## RPL2-N Large ribosomal subunit protein uL2mz, N-terminal part in Arabidopsis thaliana

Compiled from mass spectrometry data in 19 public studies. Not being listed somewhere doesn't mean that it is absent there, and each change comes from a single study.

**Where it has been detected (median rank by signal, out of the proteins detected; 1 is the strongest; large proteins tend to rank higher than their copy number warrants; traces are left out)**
root	rank 1900 of 6600 (5 studies, 1600 to 3100)
mature pollen	rank 1700 of 3700 (1 study)
whole plant	rank 3500 of 7700 (2 studies, 3000 to 3900)
seedling	rank 3500 of 6100 (5 studies, 2200 to 4400)
seed	rank 5000 of 7800 (1 study)

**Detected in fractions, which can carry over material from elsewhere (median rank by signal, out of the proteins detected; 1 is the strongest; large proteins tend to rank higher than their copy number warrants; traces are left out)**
seed, monosomes	rank 1500 of 6300 (1 study)

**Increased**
leaves of mature rosette of Arabidopsis thaliana; ciaf1-1 mutant vs wild type Col-0: 1.3x (n=2)
seeds of Arabidopsis thaliana accession Col-0; imbibed (48 h) vs after-ripened seeds, monosomal fraction: 2.4x (n=3)
8-day-old dark-grown seedlings of Arabidopsis thaliana; lon1-1 mutant vs wild type Col-0: 1.6x (n=3)
Arabidopsis thaliana Col-0 plants; nitrogen starvation vs control with nitrogen: 1.6x (n=4)

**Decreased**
seeds of Arabidopsis thaliana accession Cvi-0 vs seeds of Arabidopsis thaliana accession Col-0; Cvi-0 vs Col-0, imbibed seeds, monosomal fraction: 6.8x (n=3)

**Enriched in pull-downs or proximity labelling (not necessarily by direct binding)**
anti-HA pull-downs from mitochondria purified from Arabidopsis thaliana; mtIF3-HA pull-down vs wild-type control pull-down: 5.5x (n=2)
streptavidin pull-downs from roots of Arabidopsis thaliana seedlings fed biotin; CASP1-TurboID vs cytosolic TurboID: quantified only in CASP1-TurboID (n=3)
mRACE affinity purifications from seedlings of Arabidopsis thaliana; mRACE pull-down of MTF-labelled mitochondria vs wild-type negative control, seedlings: 2.3x (n=4)
immunoprecipitates from mitochondria-enriched fractions of Arabidopsis thaliana seedlings; RPL18 pull-down vs Col-0 control: quantified only in RPL18 IP (n=2)